# Danio rerio arih2 – RBR-type E3 ubiquitin transferase

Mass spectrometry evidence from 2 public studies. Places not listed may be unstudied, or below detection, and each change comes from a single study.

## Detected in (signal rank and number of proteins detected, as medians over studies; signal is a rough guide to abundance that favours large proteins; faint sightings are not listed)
• ventricle — rank 3400 of 5000 (1 study)
• PAC2 cells — rank 4200 of 6400 (1 study)

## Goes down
• day 14 (stationary phase) vs day 8 (exponential phase) [zebrafish PAC2 embryonic cell line cultured cells]: 1.6-fold (n=4)
• day 28 (late stationary phase) vs day 4 (early exponential phase) [zebrafish PAC2 embryonic cell line cultured cells]: 2.1-fold (n=3)
• day 18 (early stationary phase) vs day 7 (mid-exponential phase) [zebrafish PAC2 embryonic cell line cultured cells]: 1.7-fold (n=3)